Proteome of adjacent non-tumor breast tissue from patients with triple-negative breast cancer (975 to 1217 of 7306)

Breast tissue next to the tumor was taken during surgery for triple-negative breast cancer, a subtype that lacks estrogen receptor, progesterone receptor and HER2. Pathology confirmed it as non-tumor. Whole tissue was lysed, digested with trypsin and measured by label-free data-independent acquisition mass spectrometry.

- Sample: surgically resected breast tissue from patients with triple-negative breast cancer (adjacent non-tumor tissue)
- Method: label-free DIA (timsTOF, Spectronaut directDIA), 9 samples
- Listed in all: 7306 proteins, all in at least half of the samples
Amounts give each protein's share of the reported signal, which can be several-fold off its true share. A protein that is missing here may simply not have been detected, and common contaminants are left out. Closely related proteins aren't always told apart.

PDCD6 (Programmed cell death protein 6) [O75340]: 0.013%; A0A5C2G6H2 (IGH c519_heavy__IGHV4-59_IGHD6-6_IGHJ4): 0.013%; SRSF3 (Serine/arginine-rich splicing factor 3) [P84103]: 0.013%; A0A5C2GMH1 (IG c43_heavy_IGHV3-64_IGHD2-21_IGHJ4): 0.013%; PSMB6 (Proteasome subunit beta type-6) [P28072]: 0.013%; EIF4H (Eukaryotic translation initiation factor 4H) [Q15056]: 0.013%; PSMD2 (26S proteasome non-ATPase regulatory subunit 2) [Q13200]: 0.013%; SLC25A11 (Mitochondrial 2-oxoglutarate/malate carrier protein) [Q02978]: 0.013%; ITGA6 (Integrin alpha-6) [P23229]: 0.013%; PSMA3 (Proteasome subunit alpha type-3) [P25788]: 0.013%; I1SRC5 (UBE2L3/KRAS fusion protein): 0.013%; A0A5C2GFP4 (IG c623_heavy_IGHV3-30_IGHD3-16_IGHJ4): 0.013%; A0A5C2FSU3 (IGL c11_light_IGKV3-15_IGKJ2): 0.013%; C8G (Complement component C8 gamma chain) [P07360]: 0.013%; A0A7S5C4D3 (IGH c3831_heavy_IGHV3-74_IGHD3-10_IGHJ6): 0.013%; RPS24 (Small ribosomal subunit protein eS24) [P62847]: 0.013%; PPP1CB (Serine/threonine-protein phosphatase) [A0A8V8TRH9]: 0.013%; SYPL1 (Synaptophysin like 1) [C9JYN0]: 0.013%; A0A5C2GKC7 (IG c817_heavy_IGHV3-48_IGHD3-3_IGHJ4): 0.013%; HPRT1 (Hypoxanthine-guanine phosphoribosyltransferase) [P00492]: 0.013%; TMED10 (Transmembrane emp24 domain-containing protein 10) [P49755]: 0.013%; YKT6 (Synaptobrevin homolog YKT6) [O15498]: 0.013%; FH (Fumarate hydratase, mitochondrial) [P07954]: 0.013%; MYOF (Myoferlin) [Q9NZM1]: 0.013%; FUS (RNA-binding protein FUS) [P35637]: 0.013%; SPTBN2 (Spectrin beta chain, non-erythrocytic 2) [O15020]: 0.012%; A0A5C2G9F4 (IGH c584_heavy__IGHV5-51_IGHD1-26_IGHJ4): 0.012%; DCTN1 (Dynactin subunit 1) [Q14203]: 0.012%.
SRM (Spermidine synthase) [P19623]: 0.012%; NUCB1 (Nucleobindin-1) [Q02818]: 0.012%; ASAH1 (Acid ceramidase) [Q13510]: 0.012%; B3KNZ3 (LIM and senescent cell antigen-like-containing domain protein): 0.012%; RPL18A (Large ribosomal subunit protein eL20) [Q02543]: 0.012%; CDH13 (Cadherin-13) [P55290]: 0.012%; CIRBP (Cold-inducible RNA-binding protein) [Q14011]: 0.012%; IPO5 (Importin-5) [O00410]: 0.012%; SND1 (Staphylococcal nuclease domain-containing protein 1) [Q7KZF4]: 0.012%; CRABP2 (Cellular retinoic acid-binding protein 2) [P29373]: 0.012%; A0A5C2GE94 (IG c1052_heavy_IGHV3-23_IGHD6-13_IGHJ4): 0.012%; DAD1 (Dolichyl-diphosphooligosaccharide--protein glycosyltransferase subunit DAD1) [P61803]: 0.012%; TARDBP (TAR DNA-binding protein 43) [Q13148]: 0.012%; SNRPGP15/SNRPG (Putative small nuclear ribonucleoprotein G-like protein 15) [A8MWD9]: 0.012%; PALLD (Palladin) [Q8WX93]: 0.012%; FERMT2 (Fermitin family homolog 2) [Q96AC1]: 0.012%; A0A5C2GN22 (IG c180_light_IGKV3-20_IGKJ3): 0.012%; A0A5C2GAL8 (IGH + IGL c122_heavy_IGHV3-21_IGHD2-15_IGHJ4): 0.012%; HNRNPH3 (Heterogeneous nuclear ribonucleoprotein H3) [P31942]: 0.012%; Q53FE8 (NSFL1 cofactor p47): 0.012%; ADD1 (Alpha-adducin) [P35611]: 0.012%; ITIH3 (Inter-alpha-trypsin inhibitor heavy chain H3) [Q06033]: 0.012%; A0A5C2GDU0 (IGH c141_heavy__IGHV5-51_IGHD3-22_IGHJ4): 0.012%; B3KW67 (cDNA FLJ42347 fis, clone UTERU2003399, highly similar to Actin, gamma-enteric smooth muscle): 0.012%; CTBP1 (C-terminal-binding protein 1) [Q13363]: 0.012%; SQOR (Sulfide:quinone oxidoreductase, mitochondrial) [Q9Y6N5]: 0.012%; ATP5PB (ATP synthase peripheral stalk subunit b, mitochondrial) [P24539]: 0.012%; AKR1B1 (Aldo-keto reductase family 1 member B1) [P15121]: 0.012%.
OXSR1 (Serine/threonine-protein kinase OSR1) [O95747]: 0.012%; AP2A1 (AP-2 complex subunit alpha-1) [O95782]: 0.012%; A0A5C2GE84 (IG c90_heavy_IGHV3-30_IGHD5-18_IGHJ5): 0.012%; A0A7S5C3I1 (IGH c3217_heavy_IGHV4-59B_IGHD3-10_IGHJ5): 0.012%; ERP44 (Endoplasmic reticulum resident protein 44) [Q9BS26]: 0.012%; B7Z2X4 (Gelsolin): 0.012%; A0A7S5BZT2 (IGH c1317_heavy_IGHV3-73_IGHD6-25_IGHJ5): 0.012%; TRIM28 (Transcription intermediary factor 1-beta) [Q13263]: 0.012%; CYB5B (Cytochrome b5 type B) [O43169]: 0.012%; SSBP1 (Single-stranded DNA-binding protein, mitochondrial) [Q04837]: 0.012%; NDUFA13 (NADH dehydrogenase [ubiquinone] 1 alpha subcomplex subunit 13) [Q9P0J0]: 0.012%; ACLY (ATP-citrate synthase) [P53396]: 0.012%; C6 (Complement component C6) [P13671]: 0.012%; UGDH (UDP-glucose 6-dehydrogenase) [O60701]: 0.012%; A0A1L2BU38 (Anti-staphylococcal enterotoxin E heavy chain variable region): 0.012%; B2RDE8 (cDNA, FLJ96580, highly similar to Homo sapiens hepatoma-derived growth factor (high-mobility group protein 1-like) (HDGF), mRNA): 0.012%; GAA (Lysosomal alpha-glucosidase) [P10253]: 0.012%; A0A7S5C5G4 (IGH c3454_heavy_IGHV3-48_IGHD6-13_IGHJ4): 0.012%; GYG1 (Glycogenin-1) [P46976]: 0.012%; PSMD14 (26S proteasome non-ATPase regulatory subunit 14) [O00487]: 0.012%; CCT7 (T-complex protein 1 subunit eta) [Q99832]: 0.012%; GPD1L (Glycerol-3-phosphate dehydrogenase 1-like protein) [Q8N335]: 0.012%; A0A5C2GL78 (IG c952_light_IGKV3-11_IGKJ5): 0.012%; TMOD3 (Tropomodulin-3) [Q9NYL9]: 0.012%; A0A5C2G6I4 (IGL c2033_light_IGKV3-11_IGKJ4): 0.012%; BSG (Basigin) [P35613]: 0.012%; A0A5C2GUI4 (IG c1185_light_IGKV1-6_IGKJ1): 0.012%; MAPK1 (Mitogen-activated protein kinase 1) [P28482]: 0.012%.
SNX1 (Sorting nexin-1) [Q13596]: 0.012%; SNRPD2 (Small nuclear ribonucleoprotein Sm D2) [P62316]: 0.012%; TPT1 (Translationally-controlled tumor protein) [P13693]: 0.012%; SCP2 (Sterol carrier protein 2) [P22307]: 0.012%; GRHPR (Glyoxylate reductase/hydroxypyruvate reductase) [Q9UBQ7]: 0.012%; ME1 (NADP-dependent malic enzyme) [P48163]: 0.012%; ITGB4 (Integrin beta-4) [P16144]: 0.012%; A0A7S5EVR2 (IGH c2565_heavy_IGHV3-43_IGHD3-16_IGHJ3): 0.012%; A0A5C2GKH6 (IG c1226_heavy_IGHV3-53_IGHD5-12_IGHJ4): 0.012%; HIBCH (3-hydroxyisobutyryl-CoA hydrolase, mitochondrial) [Q6NVY1]: 0.012%; A0A5C2G7N4 (IGH c527_heavy__IGHV3-73_IGHD7-27_IGHJ6): 0.012%; UGGT1 (UDP-glucose:glycoprotein glucosyltransferase 1) [Q9NYU2]: 0.012%; A0A5C2G5V9 (IGH c356_heavy__IGHV3-43_IGHD3-9_IGHJ3): 0.011%; CTNNB1 (Catenin beta-1) [P35222]: 0.011%; CTSB (Cathepsin B) [P07858]: 0.011%; MAP1B (Microtubule-associated protein 1B) [P46821]: 0.011%; COPB1 (Coatomer subunit beta) [P53618]: 0.011%; SLC25A24 (Mitochondrial adenyl nucleotide antiporter SLC25A24) [Q6NUK1]: 0.011%; NIT2 (Omega-amidase NIT2) [Q9NQR4]: 0.011%; SULT1A1 (Sulfotransferase 1A1) [P50225]: 0.011%; Q5T6H7 (cDNA FLJ36374 fis, clone THYMU2008185, highly similar to Xaa-Pro aminopeptidase 1): 0.011%; A0A5C2GBM4 (IGH + IGL c591_heavy_IGHV1-69_IGHD3-16_IGHJ6): 0.011%; CLTA (Clathrin light chain A) [P09496]: 0.011%; VTA1 (Vacuolar protein sorting-associated protein VTA1 homolog) [Q9NP79]: 0.011%; STBD1 (Starch-binding domain-containing protein 1) [O95210]: 0.011%; RRBP1 (Ribosome-binding protein 1) [Q9P2E9]: 0.011%; DSP (Desmoplakin) [P15924]: 0.011%; C8B (Complement component C8 beta chain) [P07358]: 0.011%.
A0A7S5EXZ6 (IGH c4052_heavy_IGHV3-23_IGHD1-26_IGHJ5): 0.011%; CYFIP1 (Cytoplasmic FMR1-interacting protein 1) [Q7L576]: 0.011%; C8A (Complement component C8 alpha chain) [P07357]: 0.011%; CLIC4 (Chloride intracellular channel protein 4) [Q9Y696]: 0.011%; CRK (Adapter molecule crk) [P46108]: 0.011%; RPS21 (Small ribosomal subunit protein eS21) [P63220]: 0.011%; CAMK2D (calcium/calmodulin-dependent protein kinase) [A0A8V8TND4]: 0.011%; RAB5B (Ras-related protein Rab-5B) [P61020]: 0.011%; EPB41L2 (Erythrocyte membrane protein band 4.1 like 2) [A0A994J5B1]: 0.011%; VPS26A (Vacuolar protein sorting-associated protein 26A) [O75436]: 0.011%; PSMD8 (26S proteasome non-ATPase regulatory subunit 8) [P48556]: 0.011%; A0A7S5EUT2 (IGH c152_heavy_IGHV1-46_IGHD6-19_IGHJ3): 0.011%; A0A5C2GFG2 (IG c536_heavy_IGHV3-74_IGHD3-3_IGHJ6): 0.011%; CTNNA1 (Catenin alpha-1) [P35221]: 0.011%; PAFAH1B1 (Platelet-activating factor acetylhydrolase IB subunit beta) [P43034]: 0.011%; HSPA12B (Heat shock 70 kDa protein 12B) [Q96MM6]: 0.011%; A0A7S5EV60 (IGH c602_heavy_IGHV3-20_IGHD3-10_IGHJ3): 0.011%; SFXN3 (Sideroflexin-3) [Q9BWM7]: 0.011%; WARS1 (Tryptophan--tRNA ligase, cytoplasmic) [P23381]: 0.011%; ABI3BP (Target of Nesh-SH3) [Q7Z7G0]: 0.011%; A0A5C2GAN2 (IGH + IGL c266_light_IGKV1-27_IGKJ4): 0.011%; ACTR1A (Alpha-centractin) [P61163]: 0.011%; PPP1R7 (Protein phosphatase 1 regulatory subunit 7) [Q15435]: 0.011%; C7 (Complement component C7) [P10643]: 0.011%; COPB2 (Coatomer subunit beta') [P35606]: 0.011%; DYNLL1 (Dynein light chain 1, cytoplasmic) [P63167]: 0.011%; B4DPD5 (Ubiquitin thioesterase): 0.011%; TES (Testin) [Q9UGI8]: 0.011%.
RPS10-NUDT3 (Small ribosomal subunit protein eS10) [A0A1W2PQS6]: 0.011%; RPL10A (Large ribosomal subunit protein uL1) [P62906]: 0.011%; ATP2B4 (Plasma membrane calcium-transporting ATPase 4) [P23634]: 0.011%; RPS15 (Small ribosomal subunit protein uS19) [P62841]: 0.011%; FKBP2 (Peptidyl-prolyl cis-trans isomerase FKBP2) [P26885]: 0.011%; A0A5C2FZQ2 (IGL c2402_light_IGKV2-28_IGKJ4): 0.011%; A0A5C2GA56 (IGH c145_heavy__IGHV3-20_IGHD3-10_IGHJ4): 0.011%; COX6C (Cytochrome c oxidase subunit 6C) [P09669]: 0.011%; OLA1 (Obg-like ATPase 1) [Q9NTK5]: 0.011%; RPS19 (Small ribosomal subunit protein eS19) [P39019]: 0.011%; NDUFAB1 (Acyl carrier protein, mitochondrial) [O14561]: 0.011%; PAICS (Bifunctional phosphoribosylaminoimidazole carboxylase/phosphoribosylaminoimidazole succinocarboxamide synthetase) [P22234]: 0.011%; A0A5C2GVU1 (IG c1453_light_IGKV3-11_IGKJ5): 0.011%; RPL28 (Large ribosomal subunit protein eL28) [P46779]: 0.011%; A0A5C2G9U7 (IGH + IGL c610_heavy_IGHV3-23_IGHD6-6_IGHJ5): 0.011%; GSS (Glutathione synthetase) [P48637]: 0.011%; ALPL (Alkaline phosphatase, tissue-nonspecific isozyme) [P05186]: 0.011%; BOLA2 (BolA-like protein 2) [Q9H3K6]: 0.011%; GUSB (Beta-glucuronidase) [P08236]: 0.011%; RDH5 (Retinol dehydrogenase 5) [Q92781]: 0.011%; RPL31 (Large ribosomal subunit protein eL31) [P62899]: 0.011%; SYNM (Synemin) [O15061]: 0.011%; CRYL1 (Lambda-crystallin homolog) [Q9Y2S2]: 0.011%; DNPEP (Aspartyl aminopeptidase) [Q9ULA0]: 0.011%; RPL24 (Large ribosomal subunit protein eL24) [P83731]: 0.011%; RECK (Reversion-inducing cysteine-rich protein with Kazal motifs) [O95980]: 0.011%; CAPG (Macrophage-capping protein) [P40121]: 0.011%; A0A7S5EYX3 (IGH c3903_heavy_IGHV3-23_IGHD4-23_IGHJ6): 0.011%.
PYGL (Glycogen phosphorylase, liver form) [P06737]: 0.011%; DCXR (L-xylulose reductase) [Q7Z4W1]: 0.011%; HUWE1 (E3 ubiquitin-protein ligase HUWE1) [Q7Z6Z7]: 0.011%; BST2 (Bone marrow stromal antigen 2) [Q10589]: 0.011%; A0A5C2H3L0 (IG c1606_light_IGKV4-1_IGKJ2): 0.011%; HLA-DRA (HLA class II histocompatibility antigen, DR alpha chain) [P01903]: 0.011%; BPGM (Bisphosphoglycerate mutase) [P07738]: 0.011%; RTCB (RNA-splicing ligase RtcB homolog) [Q9Y3I0]: 0.011%; PML (Protein PML) [P29590]: 0.011%; HNMT (Histamine N-methyltransferase) [P50135]: 0.011%; A0A5C2GEV1 (IG c33_heavy_IGHV3-53_IGHD1-7_IGHJ4): 0.011%; ARPC5L (Actin-related protein 2/3 complex subunit 5-like protein) [Q9BPX5]: 0.011%; VAMP2 (Vesicle-associated membrane protein 2) [P63027]: 0.011%; RGN (Regucalcin) [Q15493]: 0.011%; A0A5C2G435 (IGL c1063_light_IGKV3-20_IGKJ4): 0.011%; F5H6I7 (cDNA FLJ58636, moderately similar to Atlastin): 0.011%; A0A5C2GRH3 (IG c1314_heavy_IGHV3-53_IGHD3-10_IGHJ6): 0.011%, detected in 8 of 9; A0A5C2G713 (IGL c3505_light_IGKV1-5_IGKJ2): 0.011%; MYH10 (Myosin-10) [P35580]: 0.011%; PPP4R1 (Serine/threonine-protein phosphatase 4 regulatory subunit 1) [Q8TF05]: 0.01%; ARCN1 (Coatomer subunit delta) [P48444]: 0.01%; MFAP5 (Microfibrillar-associated protein 5) [Q13361]: 0.01%; TSPO (Translocator protein) [P30536]: 0.01%; DARS1 (Aspartate--tRNA ligase, cytoplasmic) [P14868]: 0.01%; ERH (Enhancer of rudimentary homolog) [P84090]: 0.01%; A0A5C2G032 (IGL c2542_light_IGLV7-43_IGLJ1): 0.01%; COL5A3 (Collagen alpha-3(V) chain) [P25940]: 0.01%; GPD2 (Glycerol-3-phosphate dehydrogenase, mitochondrial) [P43304]: 0.01%.
ATP6V1A (V-type proton ATPase catalytic subunit A) [P38606]: 0.01%; B7Z5W1 (Junctional adhesion molecule A): 0.01%; A0A5C2GCT8 (IGH + IGL c254_light_IGKV1-12_IGKJ1): 0.01%; ITGAV (Integrin alpha-V) [A5YM53]: 0.01%; CD109 (CD109 antigen) [Q6YHK3]: 0.01%; NDUFA4 (Cytochrome c oxidase subunit NDUFA4) [O00483]: 0.01%; A0A5C2G7H9 (IGL c3707_light_IGKV1D-13_IGKJ3): 0.01%; STAT1 (Signal transducer and activator of transcription 1-alpha/beta) [P42224]: 0.01%; PEF1 (Peflin) [Q9UBV8]: 0.01%; PPP1CA (Serine/threonine-protein phosphatase PP1-alpha catalytic subunit) [P62136]: 0.01%; CDH1 (Cadherin-1) [P12830]: 0.01%; RPL15 (Large ribosomal subunit protein eL15) [P61313]: 0.01%; APEH (Acylamino-acid-releasing enzyme) [P13798]: 0.01%; VARS1 (Valine--tRNA ligase) [P26640]: 0.01%; A0A5C2GHD2 (IGH + IGL c145_heavy_IGHV3-15_IGHD3-10_IGHJ4): 0.01%; DSG2 (Desmoglein-2) [Q14126]: 0.01%; PSMC5 (26S proteasome regulatory subunit 8) [P62195]: 0.01%; A0A5C2FUG7 (IGL c224_light_IGKV1D-13_IGKJ4): 0.01%; NARS1 (Asparagine--tRNA ligase, cytoplasmic) [O43776]: 0.01%; BST1 (ADP-ribosyl cyclase/cyclic ADP-ribose hydrolase 2) [Q10588]: 0.01%; A8K0P2 (inorganic diphosphatase): 0.01%; A0A5C2G8Z3 (IGL c285_light_IGKV4-1_IGKJ4): 0.01%; Q9BVJ8 (Beta-hexosaminidase): 0.01%; ALCAM (CD166 antigen) [Q13740]: 0.01%; PRKDC (DNA-dependent protein kinase catalytic subunit) [P78527]: 0.01%; A0A5C2GHT7 (IG c1037_heavy_IGHV3-53_IGHD5-24_IGHJ4): 0.01%; A0A5C2GAS0 (IGH + IGL c356_heavy_IGHV3-20_IGHD3-22_IGHJ5): 0.01%; A0A5C2FYM3 (IGL c2071_light_IGKV4-1_IGKJ1): 0.01%.
A0A7S5EYE4 (IGH c3689_heavy_IGHV5-51_IGHD7-27_IGHJ2): 0.01%; A0A5C2G8C6 (IGL c56_light_IGKV3D-20_IGKJ4): 0.01%; ETF1 (Eukaryotic peptide chain release factor subunit 1) [P62495]: 0.0099%; RAP2B (Ras-related protein Rap-2b) [P61225]: 0.0099%; CA3 (Carbonic anhydrase 3) [P07451]: 0.0099%; AGRN (Agrin) [A0A494C0G5]: 0.0099%; RPS26 (Small ribosomal subunit protein eS26) [P62854]: 0.0098%; ALDH3A2 (Aldehyde dehydrogenase family 3 member A2) [P51648]: 0.0098%; A0A5C2FX17 (IGL c1224_light_IGKV4-1_IGKJ2): 0.0098%; SLC25A1 (Tricarboxylate transport protein, mitochondrial) [P53007]: 0.0098%; PURA (Transcriptional activator protein Pur-alpha) [Q00577]: 0.0098%; A0A5C2GAB7 (IGH + IGL c62_heavy_IGHV3-7_IGHD3-22_IGHJ5): 0.0098%; ETHE1 (Persulfide dioxygenase ETHE1, mitochondrial) [O95571]: 0.0098%; A0A5C2FVF5 (IGL c50_light_IGKV1-5_IGKJ4): 0.0098%; RPL26 (Large ribosomal subunit protein uL24) [P61254]: 0.0098%; HYOU1 (Hypoxia up-regulated protein 1) [Q9Y4L1]: 0.0098%; NAGK (N-acetyl-D-glucosamine kinase) [Q9UJ70]: 0.0098%; CFHR1 (Complement factor H-related protein 1) [Q03591]: 0.0098%; C1QA (Complement C1q subcomponent subunit A) [P02745]: 0.0097%.